Toxoplasma gondii TGGT1_218520, Microneme protein MIC6

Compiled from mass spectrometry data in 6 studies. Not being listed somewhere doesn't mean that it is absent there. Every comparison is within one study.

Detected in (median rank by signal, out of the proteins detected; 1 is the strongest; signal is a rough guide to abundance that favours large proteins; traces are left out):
- tachyzoites  no. 460 of 4400 (3 studies, 420 to 470)
- cultured cells  no. 370 of 2600 (1 study)

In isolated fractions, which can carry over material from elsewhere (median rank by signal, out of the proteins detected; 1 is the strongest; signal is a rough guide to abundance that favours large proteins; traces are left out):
- tachyzoites, vesicle-depleted supernatant  no. 79 of 510 (1 study)
- tachyzoites, secreted proteins  no. 160 of 610 (1 study)

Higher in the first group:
- cultured human cells | Toxoplasma gondii infection vs uninfected | quantified only in infected (n=6)

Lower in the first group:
- extracellular RH ΔKu80 Toxoplasma gondii tachyzoites harvested from human foreskin fibroblast cultures | RON13 knock-down vs parental ΔKu80 strain | 1.5x (n=4)